**MNT2 (Alpha-1,3-mannosyltransferase MNT2) in Saccharomyces cerevisiae**

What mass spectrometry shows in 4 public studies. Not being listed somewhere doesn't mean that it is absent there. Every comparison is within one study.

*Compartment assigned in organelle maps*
  Golgi apparatus — yeast cells
  golgi apparatus — yeast cells

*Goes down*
  desiccated and rehydrated soluble fraction vs total lysate, in clarified lysate of Saccharomyces cerevisiae BY4742 cells from log-phase culture: quantified only in total lysate (n=3)